Title: At1g07310, Calcium-dependent lipid-binding (CaLB domain) family protein, Arabidopsis thaliana

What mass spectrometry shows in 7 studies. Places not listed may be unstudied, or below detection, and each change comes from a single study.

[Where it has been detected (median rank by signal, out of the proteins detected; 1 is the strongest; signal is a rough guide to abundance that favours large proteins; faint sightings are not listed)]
* seed: #2700 of 7800 (1 study)
* root: #3100 of 7800 (2 studies, 1700 to 4400)
* whole plant: #3200 of 8400 (2 studies, 2500 to 3800)

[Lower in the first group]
* imbibed (48 h) vs after-ripened seeds, monosomal fraction — seeds of Arabidopsis thaliana accession Cvi-0 — quantified only in Cvi AR mono (n=3)

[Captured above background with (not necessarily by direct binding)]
* GFP-FREE1 pull-down vs GFP alone — anti-GFP pull-downs from Arabidopsis thaliana seedlings — quantified only in GFP-FREE1 (n=3)